# Proteome of bone marrow neutrophils from unstimulated mice (1 to 251 of 4029)

Neutrophils were sorted by flow cytometry from the bone marrow of untreated mice and analysed whole by label-free data-independent mass spectrometry. The bone marrow is where neutrophils are produced and stored before they are released into the blood. Its neutrophil pool therefore includes cells at several late stages of maturation, and it serves as a baseline before the cells are recruited into tissues.

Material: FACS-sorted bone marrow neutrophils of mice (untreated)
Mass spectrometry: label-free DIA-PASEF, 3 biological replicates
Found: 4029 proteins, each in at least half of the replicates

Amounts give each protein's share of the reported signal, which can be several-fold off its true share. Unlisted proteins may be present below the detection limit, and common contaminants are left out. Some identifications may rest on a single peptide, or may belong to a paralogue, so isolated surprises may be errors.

| Rank | Symbol | Description | Share (ppm) |
| --- | --- | --- | --- |
| 1 | H4c1 | Histone H4 | 90000 |
| 2 | H2ac4/H2ac6/H2ac7/… | Histone H2A type 1-B | 64000 |
| 3 | Ltf | Lactotransferrin | 26000 |
| 4 | H1-3 | Histone H1.3 | 25000 |
| 5 | Camp | Cathelicidin antimicrobial peptide | 21000 |
| 6 | H3-5/H3c1/H3c2/… | Histone H3.3C | 21000 |
| 7 | Chil3 | Chitinase-like protein 3 | 20000 |
| 8 | H1-4 | Histone H1.4 | 18000 |
| 9 | H1-5 | Histone H1.5 | 18000 |
| 10 | Pglyrp1 | Peptidoglycan recognition protein 1 | 13000 |
| 11 | Actb/Actg1 | Actin, cytoplasmic 1 | 12000 |
| 12 | Ngp | Neutrophilic granule protein | 12000 |
| 13 | Ppia | Peptidyl-prolyl cis-trans isomerase A | 12000 |
| 14 | Elane | Neutrophil elastase | 11000 |
| 15 | Lyz2 | Lysozyme C-2 | 11000 |
| 16 | S100a9 | Protein S100-A9 | 9500 |
| 17 | Mpo | Myeloperoxidase | 6500 |
| 18 | Prdx5 | Peroxiredoxin-5, mitochondrial | 5800 |
| 19 | Lcp1 | Plastin-2 | 5800 |
| 20 | Myh9 | Myosin-9 | 5800 |
| 21 | Vim | Vimentin | 5400 |
| 22 | H2bc7/H2bc14/H2bc3/… | Histone H2B type 1-F/J/L | 5200 |
| 23 | Mmp9 | Matrix metalloproteinase-9 | 5200 |
| 24 | Lcn2 | Neutrophil gelatinase-associated lipocalin | 5200 |
| 25 | Rps27a | Ubiquitin-ribosomal protein eS31 fusion protein | 5000 |
| 26 | Cd177 | CD177 antigen | 5000 |
| 27 | Anxa1 | Annexin A1 | 4700 |
| 28 | Retnlg | Resistin-like gamma | 4600 |
| 29 | Hmgb2 | High mobility group protein B2 | 4200 |
| 30 | Ywhae | 14-3-3 protein epsilon | 4200 |
| 31 | S100a11 | Protein S100-A11 | 4000 |
| 32 | Hp | Haptoglobin | 4000 |
| 33 | Hnrnpa2b1 | Heterogeneous nuclear ribonucleoproteins A2/B1 | 3800 |
| 34 | Tagln2 | Transgelin-2 | 3700 |
| 35 | Cfl1 | Cofilin-1 | 3700 |
| 36 | Ctsg | Cathepsin G | 3600 |
| 37 | Aldh2 | Aldehyde dehydrogenase, mitochondrial | 3600 |
| 38 | Pkm | Pyruvate kinase PKM | 3600 |
| 39 | Myl12b | Myosin regulatory light chain 12B | 3500 |
| 40 | Eno1 | Alpha-enolase | 3400 |
| 41 | Flna | Filamin-A | 3400 |
| 42 | Hspa8 | Heat shock cognate 71 kDa protein | 3400 |
| 43 | Itgb2 | Integrin beta-2 | 3200 |
| 44 | Gnai2 | Guanine nucleotide-binding protein G(i) subunit alpha-2 | 3200 |
| 45 | Rac2 | Ras-related C3 botulinum toxin substrate 2 | 3200 |
| 46 | Myl6 | Myosin light polypeptide 6 | 3200 |
| 47 | Arhgdib | Rho GDP-dissociation inhibitor 2 | 3200 |
| 48 | Pfn1 | Profilin-1 | 3200 |
| 49 | Calm1/Calm2/Calm3 | Calmodulin-1 | 3200 |
| 50 | Tkt | Transketolase | 2900 |
| 51 | Tubb4b | Tubulin beta-4B chain | 2800 |
| 52 | Rab14 | Ras-related protein Rab-14 | 2600 |
| 53 | Msn | Moesin | 2500 |
| 54 | Rhog | Rho-related GTP-binding protein RhoG | 2400 |
| 55 | Sh3d21 | SH3 domain-containing protein 21 | 2400 |
| 56 | Hnrnpa3 | Heterogeneous nuclear ribonucleoprotein A3 | 2400 |
| 57 | Prtn3 | Myeloblastin | 2300 |
| 58 | Gapdh | Glyceraldehyde-3-phosphate dehydrogenase | 2300 |
| 59 | Tpm3 | Tropomyosin alpha-3 chain | 2200 |
| 60 | Eef1a1 | Elongation factor 1-alpha 1 | 2200 |
| 61 | Rab1b | Ras-related protein Rab-1B | 2200 |
| 62 | Coro1a | Coronin-1A | 2100 |
| 63 | Actn1 | Alpha-actinin-1 | 2000 |
| 64 | H2az1/H2az2 | Histone H2A.Z | 1900 |
| 65 | Dstn | Destrin | 1900 |
| 66 | Tuba4a | Tubulin alpha-4A chain | 1900 |
| 67 | Mdh2 | Malate dehydrogenase, mitochondrial | 1800 |
| 68 | Gsn | Gelsolin | 1800 |
| 69 | Mmp8 | Neutrophil collagenase | 1800 |
| 70 | Cybb | NADPH oxidase 2 | 1800 |
| 71 | Serpinb1a | Leukocyte elastase inhibitor A | 1800 |
| 72 | Hspa5 | Endoplasmic reticulum chaperone BiP | 1800 |
| 73 | Itgam | Integrin alpha-M | 1700 |
| 74 | C3 | Complement C3 | 1700 |
| 75 | Lsp1 | Lymphocyte-specific protein 1 | 1700 |
| 76 | Sun2 | SUN domain-containing protein 2 | 1600 |
| 77 | S100a8 | Protein S100-A8 | 1600 |
| 78 | Hbb-b1 | Hemoglobin subunit beta-1 | 1600 |
| 79 | Hnrnpu | Heterogeneous nuclear ribonucleoprotein U | 1500 |
| 80 | Ywhaz | 14-3-3 protein zeta/delta | 1500 |
| 81 | Pdia3 | Protein disulfide-isomerase A3 | 1500 |
| 82 | Lbr | Delta(14)-sterol reductase LBR | 1500 |
| 83 | Adpgk | ADP-dependent glucokinase | 1500 |
| 84 | Rab7a | Ras-related protein Rab-7a | 1500 |
| 85 | Capzb | F-actin-capping protein subunit beta | 1500 |
| 86 | Gpx1 | Glutathione peroxidase 1 | 1400 |
| 87 | G6pdx | Glucose-6-phosphate 1-dehydrogenase X | 1400 |
| 88 | Pgd | 6-phosphogluconate dehydrogenase, decarboxylating | 1400 |
| 89 | Capza1 | F-actin-capping protein subunit alpha-1 | 1300 |
| 90 | Glrx | Glutaredoxin-1 | 1300 |
| 91 | Tuba1c | Tubulin alpha-1C chain | 1300 |
| 92 | Atp5f1b | ATP synthase F(1) complex catalytic subunit beta, mitochondrial | 1300 |
| 93 | Actr2 | Actin-related protein 2 | 1300 |
| 94 | Hnrnph1 | Heterogeneous nuclear ribonucleoprotein H | 1300 |
| 95 | Aldoa | Fructose-bisphosphate aldolase A | 1300 |
| 96 | Cap1 | Adenylyl cyclase-associated protein 1 | 1300 |
| 97 | Calr | Calreticulin | 1300 |
| 98 | Anxa2 | Annexin A2 | 1300 |
| 99 | Prdx6 | Peroxiredoxin-6 | 1200 |
| 100 | Atp5f1a | ATP synthase F(1) complex subunit alpha, mitochondrial | 1200 |
| 101 | P4hb | Protein disulfide-isomerase | 1200 |
| 102 | Rab5c | Ras-related protein Rab-5C | 1100 |
| 103 | Ran | GTP-binding nuclear protein Ran | 1100 |
| 104 | Eif5a | Eukaryotic translation initiation factor 5A-1 | 1100 |
| 105 | Hmgb1 | High mobility group protein B1 | 1100 |
| 106 | Arpc1b | Actin-related protein 2/3 complex subunit 1B | 1100 |
| 107 | Hnrnpab | Heterogeneous nuclear ribonucleoprotein A/B | 1100 |
| 108 | Hsp90ab1 | Heat shock protein HSP 90-beta | 1100 |
| 109 | Arpc4 | Actin-related protein 2/3 complex subunit 4 | 1100 |
| 110 | Gpi | Glucose-6-phosphate isomerase | 1100 |
| 111 | B2m | Beta-2-microglobulin | 1000 |
| 112 | Actbl2 | Beta-actin-like protein 2 | 1000 |
| 113 | Arhgdia | Rho GDP-dissociation inhibitor 1 | 990 |
| 114 | Txn | Thioredoxin | 970 |
| 115 | Tubb5 | Tubulin beta-5 chain | 960 |
| 116 | Psap | Prosaposin | 950 |
| 117 | Hnrnpa1 | Heterogeneous nuclear ribonucleoprotein A1 | 940 |
| 118 | Rhoa | Transforming protein RhoA | 930 |
| 119 | Capg | Macrophage-capping protein | 900 |
| 120 | Eef2 | Elongation factor 2 | 890 |
| 121 | Rap1b | Ras-related protein Rap-1b | 890 |
| 122 | Tpi1 | Triosephosphate isomerase | 890 |
| 123 | Trap1 | Heat shock protein 75 kDa, mitochondrial | 890 |
| 124 | Ncf1 | Neutrophil cytosol factor 1 | 880 |
| 125 | Hnrnpl | Heterogeneous nuclear ribonucleoprotein L | 870 |
| 126 | Arpc2 | Actin-related protein 2/3 complex subunit 2 | 870 |
| 127 | Cox5b | Cytochrome c oxidase subunit 5B, mitochondrial | 870 |
| 128 | Ddx39b | Spliceosome RNA helicase Ddx39b | 860 |
| 129 | Pygl | Glycogen phosphorylase, liver form | 860 |
| 130 | Plbd1 | Phospholipase B-like 1 | 840 |
| 131 | Arpc5 | Actin-related protein 2/3 complex subunit 5 | 830 |
| 132 | Cox5a | Cytochrome c oxidase subunit 5A, mitochondrial | 830 |
| 133 | Lmnb1 | Lamin-B1 | 820 |
| 134 | Hnrnpk | Heterogeneous nuclear ribonucleoprotein K | 820 |
| 135 | Srsf3 | Serine/arginine-rich splicing factor 3 | 820 |
| 136 | Vcp | Transitional endoplasmic reticulum ATPase | 820 |
| 137 | Abracl | Costars family protein ABRACL | 800 |
| 138 | Anp32a | Acidic leucine-rich nuclear phosphoprotein 32 family member A | 800 |
| 139 | Anp32b | Acidic leucine-rich nuclear phosphoprotein 32 family member B | 800 |
| 140 | H1-1 | Histone H1.1 | 790 |
| 141 | Sh3bgrl3 | SH3 domain-binding glutamic acid-rich-like protein 3 | 790 |
| 142 | Actr3 | Actin-related protein 3 | 790 |
| 143 | Cotl1 | Coactosin-like protein | 780 |
| 144 | Pgk1 | Phosphoglycerate kinase 1 | 780 |
| 145 | Olfm4 | Olfactomedin-4 | 780 |
| 146 | Gnb2 | Guanine nucleotide-binding protein G(I)/G(S)/G(T) subunit beta-2 | 760 |
| 147 | Vasp | Vasodilator-stimulated phosphoprotein | 750 |
| 148 | Lta4h | Leukotriene A-4 hydrolase | 750 |
| 149 | Actn4 | Alpha-actinin-4 | 740 |
| 150 | Nherf1 | Na(+)/H(+) exchange regulatory cofactor NHE-RF1 | 740 |
| 151 | Cd44 | CD44 antigen | 730 |
| 152 | Hba | Hemoglobin subunit alpha | 730 |
| 153 | Gstm1 | Glutathione S-transferase Mu 1 | 720 |
| 154 | Ptprc | Receptor-type tyrosine-protein phosphatase C | 720 |
| 155 | Anxa3 | Annexin A3 | 720 |
| 156 | Alox5ap | Arachidonate 5-lipoxygenase-activating protein | 710 |
| 157 | Sri | Sorcin | 710 |
| 158 | Ethe1 | Persulfide dioxygenase ETHE1, mitochondrial | 710 |
| 159 | Ddx5 | Probable ATP-dependent RNA helicase DDX5 | 700 |
| 160 | Slc2a3 | Solute carrier family 2, facilitated glucose transporter member 3 | 700 |
| 161 | Ppp6c | Serine/threonine-protein phosphatase 6 catalytic subunit | 690 |
| 162 | Ncf2 | Neutrophil cytosol factor 2 | 690 |
| 163 | Hsp90b1 | Endoplasmin | 680 |
| 164 | Itgb2l | Integrin beta-2-like protein | 670 |
| 165 | Ldha | L-lactate dehydrogenase A chain | 670 |
| 166 | Rab3d | Ras-related protein Rab-3D | 660 |
| 167 | Mcemp1 | Mast cell-expressed membrane protein 1 | 660 |
| 168 | Hnrnpm | Heterogeneous nuclear ribonucleoprotein M | 660 |
| 169 | Arpc3 | Actin-related protein 2/3 complex subunit 3 | 660 |
| 170 | Pabpc1 | Polyadenylate-binding protein 1 | 660 |
| 171 | Ptpn6 | Tyrosine-protein phosphatase non-receptor type 6 | 640 |
| 172 | Tln1 | Talin-1 | 640 |
| 173 | Pgam1 | Phosphoglycerate mutase 1 | 640 |
| 174 | Cltc | Clathrin heavy chain 1 | 640 |
| 175 | Ostf1 | Osteoclast-stimulating factor 1 | 640 |
| 176 | Hspe1 | 10 kDa heat shock protein, mitochondrial | 640 |
| 177 | Hnrnpc | Heterogeneous nuclear ribonucleoproteins C1/C2 | 630 |
| 178 | Mtco2 | Cytochrome c oxidase subunit 2 | 620 |
| 179 | Ppp2cb | Serine/threonine-protein phosphatase 2A catalytic subunit beta isoform | 620 |
| 180 | Cbx3 | Chromobox protein homolog 3 | 620 |
| 181 | Ywhab | 14-3-3 protein beta/alpha | 620 |
| 182 | Prdx2 | Peroxiredoxin-2 | 620 |
| 183 | Hsd11b1 | 11-beta-hydroxysteroid dehydrogenase 1 | 610 |
| 184 | Pcbp1 | Poly(rC)-binding protein 1 | 590 |
| 185 | Pnp | Purine nucleoside phosphorylase | 580 |
| 186 | Cycs | Cytochrome c, somatic | 580 |
| 187 | Iqgap1 | Ras GTPase-activating-like protein IQGAP1 | 570 |
| 188 | Rps12 | Small ribosomal subunit protein eS12 | 570 |
| 189 | Padi4 | Protein-arginine deiminase type-4 | 560 |
| 190 | H2-D1 | H-2 class I histocompatibility antigen, D-B alpha chain | 560 |
| 191 | Rps28 | Small ribosomal subunit protein eS28 | 560 |
| 192 | Rpl23a | Large ribosomal subunit protein uL23 | 550 |
| 193 | Tmed10 | Transmembrane emp24 domain-containing protein 10 | 550 |
| 194 | Hnrnpd | Heterogeneous nuclear ribonucleoprotein D0 | 550 |
| 195 | Lgals3 | Galectin-3 | 540 |
| 196 | Q3TTL0 | Uncharacterized protein C3orf38 homolog | 540 |
| 197 | Rpsa | Small ribosomal subunit protein uS2 | 540 |
| 198 | Gda | Guanine deaminase | 540 |
| 199 | Sfpq | Splicing factor, proline- and glutamine-rich | 540 |
| 200 | Zyx | Zyxin | 540 |
| 201 | Aldh3b1 | Aldehyde dehydrogenase family 3 member B1 | 530 |
| 202 | Cox4i1 | Cytochrome c oxidase subunit 4 isoform 1, mitochondrial | 530 |
| 203 | Ctsb | Cathepsin B | 520 |
| 204 | Arf5 | ADP-ribosylation factor 5 | 520 |
| 205 | Rps6 | Small ribosomal subunit protein eS6 | 520 |
| 206 | Vcl | Vinculin | 520 |
| 207 | Macroh2a1 | Core histone macro-H2A.1 | 510 |
| 208 | Nap1l1 | Nucleosome assembly protein 1-like 1 | 510 |
| 209 | Msra | Mitochondrial peptide methionine sulfoxide reductase | 510 |
| 210 | Nono | Non-POU domain-containing octamer-binding protein | 510 |
| 211 | Arf2 | ADP-ribosylation factor 2 | 510 |
| 212 | Il16 | Pro-interleukin-16 | 510 |
| 213 | Dbi | Acyl-CoA-binding protein | 510 |
| 214 | Mif | Macrophage migration inhibitory factor | 500 |
| 215 | Sub1 | Activated RNA polymerase II transcriptional coactivator p15 | 500 |
| 216 | Ptges3 | Prostaglandin E synthase 3 | 500 |
| 217 | Srsf6 | Serine/arginine-rich splicing factor 6 | 500 |
| 218 | Anxa11 | Annexin A11 | 500 |
| 219 | Flot1 | Flotillin-1 | 500 |
| 220 | Taldo1 | Transaldolase | 500 |
| 221 | Capza2 | F-actin-capping protein subunit alpha-2 | 490 |
| 222 | Lmnb2 | Lamin-B2 | 480 |
| 223 | Rpl7 | Large ribosomal subunit protein uL30 | 480 |
| 224 | Efhd2 | EF-hand domain-containing protein D2 | 480 |
| 225 | Eif4a1 | Eukaryotic initiation factor 4A-I | 480 |
| 226 | Eif4h | Eukaryotic translation initiation factor 4H | 480 |
| 227 | Gca | Grancalcin | 480 |
| 228 | Snrpd3 | Small nuclear ribonucleoprotein Sm D3 | 470 |
| 229 | Rpl4 | Large ribosomal subunit protein uL4 | 470 |
| 230 | Tmx4 | Thioredoxin-related transmembrane protein 4 | 470 |
| 231 | Pcbp2 | Poly(rC)-binding protein 2 | 460 |
| 232 | Rps9 | Small ribosomal subunit protein uS4 | 460 |
| 233 | Anxa5 | Annexin A5 | 460 |
| 234 | Fus | RNA-binding protein FUS | 460 |
| 235 | Rps8 | Small ribosomal subunit protein eS8 | 460 |
| 236 | Gsr | Glutathione reductase, mitochondrial | 460 |
| 237 | Vdac2 | Non-selective voltage-gated ion channel VDAC2 | 460 |
| 238 | Srsf1 | Serine/arginine-rich splicing factor 1 | 450 |
| 239 | Vapa | Vesicle-associated membrane protein-associated protein A | 450 |
| 240 | Raf1 | RAF proto-oncogene serine/threonine-protein kinase | 450 |
| 241 | Wdr1 | WD repeat-containing protein 1 | 450 |
| 242 | Psme1 | Proteasome activator complex subunit 1 | 450 |
| 243 | Thbs1 | Thrombospondin-1 | 450 |
| 244 | Hp1bp3 | Heterochromatin protein 1-binding protein 3 | 440 |
| 245 | Ppp1ca | Serine/threonine-protein phosphatase PP1-alpha catalytic subunit | 440 |
| 246 | Rpl30 | Large ribosomal subunit protein eL30 | 440 |
| 247 | Prdx1 | Peroxiredoxin-1 | 440 |
| 248 | Samhd1 | Deoxynucleoside triphosphate triphosphohydrolase SAMHD1 | 440 |
| 249 | Syne1 | Nesprin-1 | 430 |
| 250 | Ctsd | Cathepsin D | 430 |
| 251 | Clic1 | Chloride intracellular channel protein 1 | 430 |

Histones dominate the top of the list, followed by specific-granule proteins such as lactotransferrin, cathelicidin, neutrophilic granule protein, chitinase-like protein 3 and lipocalin-2. These granule proteins are made during the myelocyte stage, which fits a marrow population that includes maturing cells. Azurophil granule enzymes (elastase, myeloperoxidase, cathepsin G), gelatinase granule MMP-9 and the surface markers CD177 and integrin beta-2 are also prominent.